Title: Histone H1.9 (H1-9) in Rattus norvegicus

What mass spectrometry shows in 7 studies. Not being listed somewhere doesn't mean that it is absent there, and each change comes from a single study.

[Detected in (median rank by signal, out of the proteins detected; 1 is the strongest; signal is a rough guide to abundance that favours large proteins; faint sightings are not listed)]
- spermatids  rank 88 of 4200 (1 study)
- spermatocytes  rank 120 of 4300 (1 study)
- testis  rank 310 of 3000 (4 studies, 290 to 1800)
- lung  rank 860 of 5100 (1 study)
- Sertoli cells  rank 2500 of 4400 (1 study)
- kidney  rank 3600 of 6500 (2 studies, 1900 to 5200)

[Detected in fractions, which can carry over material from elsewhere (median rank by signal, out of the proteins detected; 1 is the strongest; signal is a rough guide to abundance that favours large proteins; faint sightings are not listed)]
- spermatids, manchette  rank 120 of 1700 (1 study)

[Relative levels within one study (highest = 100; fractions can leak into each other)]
- testis 100
- lung 100, testis 38, kidney 37

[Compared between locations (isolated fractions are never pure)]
- Rattus norvegicus | lung vs kidney | 2.5× higher (n=4)
- Rattus norvegicus | testis vs liver, both fresh frozen | quantified only in testis frozen (n=4)